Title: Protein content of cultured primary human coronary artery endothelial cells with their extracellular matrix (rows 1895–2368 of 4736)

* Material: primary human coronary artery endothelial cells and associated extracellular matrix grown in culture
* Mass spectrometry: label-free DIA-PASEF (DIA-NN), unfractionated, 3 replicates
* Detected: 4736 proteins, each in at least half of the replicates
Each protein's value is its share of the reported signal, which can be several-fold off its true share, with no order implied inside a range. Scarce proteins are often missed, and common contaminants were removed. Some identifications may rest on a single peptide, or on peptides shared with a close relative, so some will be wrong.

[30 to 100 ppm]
Gene,Description
AAK1/BMP2K,AP2-associated protein kinase 1
ABCF3,ATP-binding cassette sub-family F member 3
ABLIM3,Actin-binding LIM protein 3
ACADSB,"Short/branched chain specific acyl-CoA dehydrogenase, mitochondrial"
ACBD6,Acyl-CoA-binding domain-containing protein 6
ACOX1,Peroxisomal acyl-coenzyme A oxidase 1
ADAR,Double-stranded RNA-specific adenosine deaminase
AFG2A,ATPase family gene 2 protein homolog A
AGFG2,Arf-GAP domain and FG repeat-containing protein 2
AHCYL1/AHCYL2,S-adenosylhomocysteine hydrolase-like protein 1
AIDA,"Axin interactor, dorsalization-associated protein"
AKAP8,A-kinase anchor protein 8
ALAD,Delta-aminolevulinic acid dehydratase
ALDH1A3,Retinaldehyde dehydrogenase 3
ALDH6A1,"Methylmalonate-semialdehyde/malonate-semialdehyde dehydrogenase [acylating], mitochondrial"
AP1B1,AP-1 complex subunit beta-1
AP1M1,AP-1 complex subunit mu-1
AP2M1,AP-2 complex subunit mu
APBB2,Amyloid beta precursor protein binding family B member 2
API5,Apoptosis inhibitor 5
APOL2,Apolipoprotein L2
ARF4,ADP-ribosylation factor 4
ARFGAP3,ADP-ribosylation factor GTPase-activating protein 3
ARL1,ADP-ribosylation factor-like protein 1
ASAP1,"Arf-GAP with SH3 domain, ANK repeat and PH domain-containing protein 1"
ASAP2/ASAP1,"Arf-GAP with SH3 domain, ANK repeat and PH domain-containing protein 2"
ASNS,Asparagine synthetase [glutamine-hydrolyzing]
ASPH,Aspartyl/asparaginyl beta-hydroxylase
ASRGL1,Isoaspartyl peptidase/L-asparaginase
ASS1,Argininosuccinate synthase
ATG3,Ubiquitin-like-conjugating enzyme ATG3
ATG7,Ubiquitin-like modifier-activating enzyme ATG7
ATP5MF,"ATP synthase F(0) complex subunit f, mitochondrial"
ATP6AP1,V-type proton ATPase subunit S1
ATP6AP2,Renin receptor
ATP6V1D,V-type proton ATPase subunit D
ATXN10,Ataxin-10
BCAP31,B-cell receptor-associated protein 31
BCAR1,Breast cancer anti-estrogen resistance protein 1
BCAS2,Pre-mRNA-splicing factor SPF27
BCL2L1,Bcl-2-like protein 1
BCL2L13,Bcl-2-like protein 13
BLOC1S1,Biogenesis of lysosome-related organelles complex 1 subunit 1
BLOC1S3,Biogenesis of lysosome-related organelles complex 1 subunit 3
BOP1,Ribosome biogenesis protein BOP1
BUD13,BUD13 homolog
BUD31,Protein BUD31 homolog
BZW2,eIF5-mimic protein 1
C11orf54,Ester hydrolase C11orf54
CAB39,Calcium-binding protein 39
CAMK2D,Calcium/calmodulin-dependent protein kinase type II subunit delta
CAND1,Cullin-associated NEDD8-dissociated protein 1
CARD8,Caspase recruitment domain-containing protein 8
CASP4,Caspase-4
CAV1,Caveolin-1
CBX1,Chromobox protein homolog 1
CC2D1A,Coiled-coil and C2 domain-containing protein 1A
CC2D1B,Coiled-coil and C2 domain-containing protein 1B
CCDC47,PAT complex subunit CCDC47
CCDC6,Coiled-coil domain-containing protein 6
CCDC92,Coiled-coil domain-containing protein 92
CD93,Complement component C1q receptor
CDC42BPA,Serine/threonine-protein kinase MRCK alpha
CDC73,Parafibromin
CDK5,Cyclin-dependent kinase 5
CDK5RAP3,CDK5 regulatory subunit-associated protein 3
CDR2L,Cerebellar degeneration-related protein 2-like
CELF2,CUGBP Elav-like family member 2
CFH,Complement factor H
CHAMP1,Chromosome alignment-maintaining phosphoprotein 1
CHCHD1,Small ribosomal subunit protein mS37
CHD4,Chromodomain-helicase-DNA-binding protein 4
CHERP,Calcium homeostasis endoplasmic reticulum protein
CHMP2A,Charged multivesicular body protein 2a
CHMP4A,Charged multivesicular body protein 4a
CHMP7,Charged multivesicular body protein 7
CHURC1,Protein Churchill
CKM,Creatine kinase M-type
CLN5,Bis(monoacylglycero)phosphate synthase CLN5
COL1A2,Collagen alpha-2(I) chain
COL4A1,Collagen alpha-1(IV) chain
COMP,Cartilage oligomeric matrix protein
COMT,Catechol O-methyltransferase
COPB1,Coatomer subunit beta
COPS2,COP9 signalosome complex subunit 2
CORO1A,Coronin-1A
COX7C,"Cytochrome c oxidase subunit 7C, mitochondrial"
CPNE2,Copine-2
CPSF4,Cleavage and polyadenylation specificity factor subunit 4
CREB1,Cyclic AMP-responsive element-binding protein 1
CRELD2,Protein disulfide isomerase CRELD2
CRYZL1,Quinone oxidoreductase-like protein 1
CTHRC1,Collagen triple helix repeat-containing protein 1
CTPS2,CTP synthase 2
CTR9,RNA polymerase-associated protein CTR9 homolog
CTSL,Procathepsin L
CUSTOS,Protein CUSTOS
CWC27,Spliceosome-associated protein CWC27 homolog
CYB5A,Cytochrome b5
CYC1,"Cytochrome c1, heme protein, mitochondrial"
CYTH3/CYTH1/CYTH2,Cytohesin-3
DAG1,Dystroglycan 1
DCAF8,DDB1- and CUL4-associated factor 8
DCTN6,Dynactin subunit 6
DDB2,DNA damage-binding protein 2
DDI2,Protein DDI1 homolog 2
DDX39B,Spliceosome RNA helicase DDX39B
DDX3Y,ATP-dependent RNA helicase DDX3Y
DECR2,"Peroxisomal 2,4-dienoyl-CoA reductase [(3E)-enoyl-CoA-producing]"
DENR,Density-regulated protein
DERA,Deoxyribose-phosphate aldolase
DERPC,Decreased expression in renal and prostate cancer protein
DGKA,Diacylglycerol kinase alpha
DHFR,Dihydrofolate reductase
DKK3,Dickkopf-related protein 3
DLG1,Disks large homolog 1
DLGAP4,Disks large-associated protein 4
DNAJC10,DnaJ homolog subfamily C member 10
DNPEP,Aspartyl aminopeptidase
DPF2,Zinc finger protein ubi-d4
DRG1,Developmentally-regulated GTP-binding protein 1
DYNC1H1,Cytoplasmic dynein 1 heavy chain 1
DYNLT3,Dynein light chain Tctex-type 3
EBNA1BP2,Probable rRNA-processing protein EBP2
ECHDC1,Ethylmalonyl-CoA decarboxylase
EEF1E1,Eukaryotic translation elongation factor 1 epsilon-1
EIF2AK2,"Interferon-induced, double-stranded RNA-activated protein kinase"
EIF2B3,Translation initiation factor eIF2B subunit gamma
EIF3E,Eukaryotic translation initiation factor 3 subunit E
EIF3L,Eukaryotic translation initiation factor 3 subunit L
EIF4E2,Eukaryotic translation initiation factor 4E type 2
EIF4G1,Eukaryotic translation initiation factor 4 gamma 1
EMC7,Endoplasmic reticulum membrane protein complex subunit 7
ENOPH1,Enolase-phosphatase E1
EPHA2,Ephrin type-A receptor 2
ERG,Transcriptional regulator ERG
ERLIN1/ERLIN2,Erlin-1
ESAM,Endothelial cell-selective adhesion molecule
EXOC1,Exocyst complex component 1
EXOC7,Exocyst complex component 7
EXOSC5,Exosome complex component RRP46
EXOSC7,Exosome complex component RRP42
EXOSC9,Exosome complex component RRP45
F10,Coagulation factor X
F11R,Junctional adhesion molecule A
FAM114A2,Protein FAM114A2
FAM136A,Protein FAM136A
FAM89B,Leucine repeat adapter protein 25
FDX1,"Adrenodoxin, mitochondrial"
FERMT2,Fermitin family homolog 2
FERMT3,Fermitin family homolog 3
FGD5,"FYVE, RhoGEF and PH domain-containing protein 5"
FKBP2,Peptidyl-prolyl cis-trans isomerase FKBP2
FNBP1,Formin-binding protein 1
FOXK1,Forkhead box protein K1
FTO,Alpha-ketoglutarate-dependent dioxygenase FTO
GABARAPL2,Gamma-aminobutyric acid receptor-associated protein-like 2
GALNS,N-acetylgalactosamine-6-sulfatase
GAPVD1,GTPase-activating protein and VPS9 domain-containing protein 1
GCA,Grancalcin
GFPT1,Glutamine--fructose-6-phosphate aminotransferase [isomerizing] 1
GLA,Alpha-galactosidase A
GMDS,"GDP-mannose 4,6 dehydratase"
GOLGA4,Golgin subfamily A member 4
GPATCH11,G patch domain-containing protein 11
GPD1L,Glycerol-3-phosphate dehydrogenase 1-like protein
GPD2,"Glycerol-3-phosphate dehydrogenase, mitochondrial"
GRAP,GRB2-related adapter protein
GRIPAP1,GRIP1-associated protein 1
GRSF1,G-rich sequence factor 1
GSK3B,Glycogen synthase kinase-3 beta
GSPT1/GSPT2,Eukaryotic peptide chain release factor GTP-binding subunit ERF3A
GSTK1,Glutathione S-transferase kappa 1
GTF2E1,General transcription factor IIE subunit 1
GTF2F2,General transcription factor IIF subunit 2
H1-10,Histone H1.10
HABP4,Intracellular hyaluronan-binding protein 4
HDGFL3,Hepatoma-derived growth factor-related protein 3
HDHD2,Haloacid dehalogenase-like hydrolase domain-containing protein 2
HIBADH,"3-hydroxyisobutyrate dehydrogenase, mitochondrial"
HIP1R,Huntingtin-interacting protein 1-related protein
HLA-A/HLA-E,"HLA class I histocompatibility antigen, A alpha chain"
HMG20A,High mobility group protein 20A
HMOX1,Heme oxygenase 1
HMOX2,Heme oxygenase 2
HNRNPUL1,Heterogeneous nuclear ribonucleoprotein U-like protein 1
HSDL2,Hydroxysteroid dehydrogenase-like protein 2
HSPA14,Heat shock 70 kDa protein 14
HTATIP2,Protein HTATIP2
IAH1,Isoamyl acetate-hydrolyzing esterase 1 homolog
IDUA,Alpha-L-iduronidase
IFI35,Interferon-induced 35 kDa protein
IGFBP2,Insulin-like growth factor-binding protein 2
IGFBP4,Insulin-like growth factor-binding protein 4
IL1RAP,Interleukin-1 receptor accessory protein
IL1RL1,Interleukin-1 receptor-like 1
INPP1,Inositol polyphosphate 1-phosphatase
ISCU,Iron-sulfur cluster assembly enzyme ISCU
ISOC1,Isochorismatase domain-containing protein 1
ISOC2,Isochorismatase domain-containing protein 2
ITGA6,Integrin alpha-6
ITSN2,Intersectin-2
KANK2,KN motif and ankyrin repeat domain-containing protein 2
KGD4,Alpha-ketoglutarate dehydrogenase component 4
KIF2A,Kinesin-like protein KIF2A
KLC2,Kinesin light chain 2
L3HYPDH,Trans-3-hydroxy-L-proline dehydratase
LAMA4,Laminin subunit alpha-4
LARP4,La-related protein 4
LARP4B,La-related protein 4B
LDAH,Lipid droplet-associated hydrolase
LEO1,RNA polymerase-associated protein LEO1
LMO7,LIM domain only protein 7
LOXL2,Lysyl oxidase homolog 2
LSG1,Large subunit GTPase 1 homolog
LSM14B,Protein LSM14 homolog B
LTBP4,Latent-transforming growth factor beta-binding protein 4
LTV1,Protein LTV1 homolog
LUC7L3,Luc7-like protein 3
LYPLAL1,Lysophospholipase-like protein 1
MAD1L1,Mitotic spindle assembly checkpoint protein MAD1
MAK16,Protein MAK16 homolog
MAOA,Amine oxidase [flavin-containing] A
MAP1LC3B2/MAP1LC3B,Microtubule-associated protein 1 light chain 3 beta 2
MAP3K3,Mitogen-activated protein kinase kinase kinase 3
MAP4K4/TNIK,Mitogen-activated protein kinase kinase kinase kinase 4
MAPK3/MAPK1,Mitogen-activated protein kinase 3
MAPRE3,Microtubule-associated protein RP/EB family member 3
MCM2,DNA replication licensing factor MCM2
MCM6,DNA replication licensing factor MCM6
ME1,NADP-dependent malic enzyme
MECR,"Enoyl-[acyl-carrier-protein] reductase, mitochondrial"
METTL26,Methyltransferase-like 26
MFAP1,Microfibrillar-associated protein 1
MGLL,Monoglyceride lipase
MIEN1,Migration and invasion enhancer 1
MKRN2,E3 ubiquitin-protein ligase makorin-2
MMAB,Corrinoid adenosyltransferase MMAB
MMP2,72 kDa type IV collagenase
MOB4,MOB-like protein phocein
MPG,DNA-3-methyladenine glycosylase
MPI,Mannose-6-phosphate isomerase
MPRIP/TRIOBP,Myosin phosphatase Rho-interacting protein
MRM3,"rRNA methyltransferase 3, mitochondrial"
MRPL10,Large ribosomal subunit protein uL10m
MRPL13,Large ribosomal subunit protein uL13m
MRPL18,Large ribosomal subunit protein uL18m
MRPL21,Large ribosomal subunit protein bL21m
MRPL40,Large ribosomal subunit protein mL40
MRPL46,Large ribosomal subunit protein mL46
MRPL9,Large ribosomal subunit protein bL9m
MRPS12,Small ribosomal subunit protein uS12m
MRPS18B,Small ribosomal subunit protein mS40
MRPS27,Small ribosomal subunit protein mS27
MRPS6,Small ribosomal subunit protein bS6m
MRPS7,Small ribosomal subunit protein uS7m
MRTO4,mRNA turnover protein 4 homolog
MTA2,Metastasis-associated protein MTA2
MTCL2,Microtubule cross-linking factor 2
MTHFD2,"Bifunctional methylenetetrahydrofolate dehydrogenase/cyclohydrolase, mitochondrial"
MTX2,Metaxin-2
MVD,Diphosphomevalonate decarboxylase
MXRA7,Matrix-remodeling-associated protein 7
MYEF2,Myelin expression factor 2
NAA15,"N-alpha-acetyltransferase 15, NatA auxiliary subunit"
NAE1,NEDD8-activating enzyme E1 regulatory subunit
NAP1L5,Nucleosome assembly protein 1-like 5
NAXE,NAD(P)H-hydrate epimerase
NCBP2,Nuclear cap-binding protein subunit 2
NCEH1,Neutral cholesterol ester hydrolase 1
NDUFAB1,"Acyl carrier protein, mitochondrial"
NDUFAF7,"Protein arginine methyltransferase NDUFAF7, mitochondrial"
NDUFB9,NADH dehydrogenase [ubiquinone] 1 beta subcomplex subunit 9
NDUFS4,"NADH dehydrogenase [ubiquinone] iron-sulfur protein 4, mitochondrial"
NDUFS7,"NADH dehydrogenase [ubiquinone] iron-sulfur protein 7, mitochondrial"
NEK9,Serine/threonine-protein kinase Nek9
NELFE,Negative elongation factor E
NFIB,Nuclear factor 1 B-type
NFU1,"NFU1 iron-sulfur cluster scaffold homolog, mitochondrial"
NFYB,Nuclear transcription factor Y subunit beta
NFYC,Nuclear transcription factor Y subunit gamma
NID1,Nidogen-1
NIFK,MKI67 FHA domain-interacting nucleolar phosphoprotein
NOL7,U3 small nucleolar RNA-associated protein NOL7
NOSIP,Nitric oxide synthase-interacting protein
NPM3,Nucleoplasmin-3
NRAS,GTPase NRas
NT5E,5'-nucleotidase
NUDT14,Uridine diphosphate glucose pyrophosphatase NUDT14
NUDT4B/NUDT3/NUDT11/…,Diphosphoinositol polyphosphate phosphohydrolase NUDT4B
NUMA1,Nuclear mitotic apparatus protein 1
NUP133,Nuclear pore complex protein Nup133
NUP153,Nuclear pore complex protein Nup153
NUP214,Nuclear pore complex protein Nup214
NUP50,Nuclear pore complex protein Nup50
NXF1,Nuclear RNA export factor 1
OGN,Mimecan
OLA1,Obg-like ATPase 1
OPA1,"Dynamin-like GTPase OPA1, mitochondrial"
OPTN,Optineurin
OXCT1,"Succinyl-CoA:3-ketoacid coenzyme A transferase 1, mitochondrial"
PAF1,RNA polymerase II-associated factor 1 homolog
PALS2,Protein PALS2
PARP4,Protein mono-ADP-ribosyltransferase PARP4
PARVA,Alpha-parvin
PAWR,PRKC apoptosis WT1 regulator protein
PCBD2,Pterin-4-alpha-carbinolamine dehydratase 2
PCBP2,Poly(rC)-binding protein 2
PCM1,Pericentriolar material 1 protein
PDCL,Phosducin-like protein
PDZD11,PDZ domain-containing protein 11
PELO,Protein pelota homolog
PEX19,Peroxisomal biogenesis factor 19
PFKM,"ATP-dependent 6-phosphofructokinase, muscle type"
PHF5A,PHD finger-like domain-containing protein 5A
PHGDH,D-3-phosphoglycerate dehydrogenase
PHLDA1,Pleckstrin homology-like domain family A member 1
PHLDB1,Pleckstrin homology-like domain family B member 1
PIH1D1,PIH1 domain-containing protein 1
PIN4,Peptidyl-prolyl cis-trans isomerase NIMA-interacting 4
PKIG,cAMP-dependent protein kinase inhibitor gamma
PLCB3,"1-phosphatidylinositol 4,5-bisphosphate phosphodiesterase beta-3"
PLCG1,"1-phosphatidylinositol 4,5-bisphosphate phosphodiesterase gamma-1"
PLEKHO2,Pleckstrin homology domain-containing family O member 2
POFUT2,GDP-fucose protein O-fucosyltransferase 2
POLR2A,DNA-directed RNA polymerase II subunit RPB1
POLR2C,DNA-directed RNA polymerase II subunit RPB3
POMP,Proteasome maturation protein
PPIF/PPIE,"Peptidyl-prolyl cis-trans isomerase F, mitochondrial"
PPIG,Peptidyl-prolyl cis-trans isomerase G
PPM1G,Protein phosphatase 1G
PPME1,Protein phosphatase methylesterase 1
PPP1R14B,Protein phosphatase 1 regulatory subunit 14B
PPP1R2,Protein phosphatase inhibitor 2
PPP3CA,Protein phosphatase 3 catalytic subunit alpha
PPP5C,Serine/threonine-protein phosphatase 5
PPP6C,Serine/threonine-protein phosphatase 6 catalytic subunit
PQBP1,Polyglutamine-binding protein 1
PRCC,Proline-rich protein PRCC
PRPF4,U4/U6 small nuclear ribonucleoprotein Prp4
PRRC2A,Protein PRRC2A
PRRC2C,Protein PRRC2C
PSMB7,Proteasome subunit beta type-7
PSMG3,Proteasome assembly chaperone 3
PTBP3,Polypyrimidine tract-binding protein 3
PTPA,Serine/threonine-protein phosphatase 2A activator
PTPN12,Tyrosine-protein phosphatase non-receptor type 12
PTRHD1,Putative peptidyl-tRNA hydrolase PTRHD1
PUS7,Pseudouridylate synthase 7 homolog
PXDN,Peroxidasin homolog
RAB11FIP5,Rab11 family-interacting protein 5
RAB3GAP1,Rab3 GTPase-activating protein catalytic subunit
RABEP1,Rab GTPase-binding effector protein 1
RABGGTB,Geranylgeranyl transferase type-2 subunit beta
RAD50,DNA repair protein RAD50
RAE1,mRNA export factor RAE1
RALA,Ras-related protein Ral-A
RASIP1,Ras-interacting protein 1
RBBP9,Serine hydrolase RBBP9
RBM12B,RNA-binding protein 12B
RBM26,RNA-binding protein 26
RBM8A,RNA-binding protein 8A
RBMS2,"RNA-binding motif, single-stranded-interacting protein 2"
RHOA,Transforming protein RhoA
RIC8A,Chaperone Ric-8A
RMDN1,Regulator of microtubule dynamics protein 1
RMDN3,Regulator of microtubule dynamics protein 3
RNF126,E3 ubiquitin-protein ligase RNF126
RNF14,E3 ubiquitin-protein ligase RNF14
RNF214,RING finger protein 214
RPE,Ribulose-phosphate 3-epimerase
RPIA,Ribose-5-phosphate isomerase
RPL15,Large ribosomal subunit protein eL15
RPL22L1,Ribosomal protein eL22-like
RPP25L,Ribonuclease P protein subunit p25-like protein
RPRD1A,Regulation of nuclear pre-mRNA domain-containing protein 1A
RPS4Y1/RPS4X/RPS4Y2,"Small ribosomal subunit protein eS4, Y isoform 1"
RRAGA,Ras-related GTP-binding protein A
RRP9,U3 small nucleolar RNA-interacting protein 2
RSF1,Remodeling and spacing factor 1
SAMHD1,Deoxynucleoside triphosphate triphosphohydrolase SAMHD1
SEC11A,Signal peptidase complex catalytic subunit SEC11A
SEC14L2,SEC14-like protein 2
SEC24D,Protein transport protein Sec24D
SECISBP2L,Selenocysteine insertion sequence-binding protein 2-like
SEPHS1,"Selenide, water dikinase 1"
SEPTIN5,Septin-5
SETD3,Actin-histidine N-methyltransferase
SF3A2,Splicing factor 3A subunit 2
SF3B1,Splicing factor 3B subunit 1
SH3D19,SH3 domain-containing protein 19
SHC1,SHC-transforming protein 1
SHMT1,"Serine hydroxymethyltransferase, cytosolic"
SIAE,Sialate O-acetylesterase
SIKE1,Suppressor of IKBKE 1
SLAIN2,SLAIN motif-containing protein 2
SLC25A22,Mitochondrial glutamate carrier 1
SLC35A4,SLC35A4 upstream open reading frame protein
SLTM,SAFB-like transcription modulator
SMPD1,Sphingomyelin phosphodiesterase
SMTN,Smoothelin
SNF8,Vacuolar-sorting protein SNF8
SNRK,SNF-related serine/threonine-protein kinase
SNX18,Sorting nexin-18
SNX27,Sorting nexin-27
SNX5,Sorting nexin-5
SRPRA,Signal recognition particle receptor subunit alpha
SSNA1,Microtubule nucleation factor SSNA1
STAU2,Double-stranded RNA-binding protein Staufen homolog 2
STK10/SLK,Serine/threonine-protein kinase 10
STRN3,Striatin-3
STX12,Syntaxin-12
STX17,Syntaxin-17
SUPT5H,Transcription elongation factor SPT5
SUPT6H,Transcription elongation factor SPT6
SYNJ2BP,Synaptojanin-2-binding protein
TAB1,TGF-beta-activated kinase 1 and MAP3K7-binding protein 1
TACC1/TACC2,Transforming acidic coiled-coil-containing protein 1
TACO1,Translational activator of cytochrome c oxidase 1
TBC1D5,TBC1 domain family member 5
TBL1XR1,F-box-like/WD repeat-containing protein TBL1XR1
TFCP2,Alpha-globin transcription factor CP2
TFPI,Tissue factor pathway inhibitor
THOC6,THO complex subunit 6
TIMM10B,Mitochondrial import inner membrane translocase subunit Tim10 B
TMA16,Translation machinery-associated protein 16
TMED7,Transmembrane emp24 domain-containing protein 7
TMEM11,"Transmembrane protein 11, mitochondrial"
TMEM123,Porimin
TMF1,TATA element modulatory factor
TMSB10,Thymosin beta-10
TNPO1,Transportin-1
TNS1,Tensin-1
TOM1L1,TOM1-like protein 1
TOR1AIP1,Torsin-1A-interacting protein 1
TP53RK,EKC/KEOPS complex subunit TP53RK
TPP2,Tripeptidyl-peptidase 2
TRIM32,E3 ubiquitin-protein ligase TRIM32
TRIP11,Thyroid receptor-interacting protein 11
TRIR,Telomerase RNA component interacting RNase
TSC22D1,TSC22 domain family protein 1
TST,Thiosulfate sulfurtransferase
TTC4,Tetratricopeptide repeat protein 4
TUBAL3/TUBA4A/TUBA1C,Tubulin alpha chain-like 3
UBA5,Ubiquitin-like modifier-activating enzyme 5
UBAP2,Ubiquitin-associated protein 2
UBE2Q1,Ubiquitin-conjugating enzyme E2 Q1
UBTF,Nucleolar transcription factor 1
UBXN6,UBX domain-containing protein 6
UBXN7,UBX domain-containing protein 7
UNC45A,Protein unc-45 homolog A
UQCC2,Ubiquinol-cytochrome c reductase complex assembly factor 2
UQCRB,Cytochrome b-c1 complex subunit 7
USP10,Ubiquitin carboxyl-terminal hydrolase 10
UTP14A,U3 small nucleolar RNA-associated protein 14 homolog A
UTRN,Utrophin
VPS33A,Vacuolar protein sorting-associated protein 33A
VPS37B,Vacuolar protein sorting-associated protein 37B
VTA1,Vacuolar protein sorting-associated protein VTA1 homolog
WASHC2A/WASHC2C,WASH complex subunit 2A
WDFY1,WD repeat and FYVE domain-containing protein 1
WDR26,WD repeat-containing protein 26
WDR43,WD repeat-containing protein 43
WDR44,WD repeat-containing protein 44
WDR5,WD repeat-containing protein 5
WDR82,WD repeat-containing protein 82
WIPF2,WAS/WASL-interacting protein family member 2
XRCC4,DNA repair protein XRCC4
YES1/SRC,Tyrosine-protein kinase Yes
YTHDC1,YTH domain-containing protein 1
ZC3HAV1,Zinc finger CCCH-type antiviral protein 1
ZFAND6,AN1-type zinc finger protein 6
ZFP36L2/ZFP36L1,mRNA decay activator protein ZFP36L2
ZNF330,Zinc finger protein 330